Sorting nexin-1 (SNX1), Felis catus [A0ABI8A4Z1]

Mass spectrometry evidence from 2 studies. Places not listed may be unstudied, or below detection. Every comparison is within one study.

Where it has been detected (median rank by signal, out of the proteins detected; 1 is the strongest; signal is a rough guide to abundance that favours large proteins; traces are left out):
* oocytes: rank 620 of 3200 (1 study)
* renal cortex: rank 910 of 2600 (1 study)
* renal medulla: rank 950 of 2400 (1 study)